## Rattus norvegicus Gpr37 (Prosaposin receptor GPR37)

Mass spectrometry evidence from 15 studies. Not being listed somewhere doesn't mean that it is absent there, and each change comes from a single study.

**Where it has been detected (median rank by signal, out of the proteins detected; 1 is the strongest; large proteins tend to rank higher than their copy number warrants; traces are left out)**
* cerebrospinal fluid | no. 160 of 480 (1 study)
* spinal cord | no. 1400 of 5500 (4 studies, 860 to 2600)
* hippocampus | no. 2400 of 8000 (3 studies, 2000 to 5400)
* lateral septum | no. 1700 of 3800 (1 study)
* trigeminal ganglion | no. 2700 of 4800 (1 study)
* brain | no. 3000 of 5800 (2 studies, 2000 to 4000)
* medial amygdala | no. 3100 of 4500 (1 study)
* frontal cortex | no. 3700 of 5800 (2 studies, 2700 to 4600)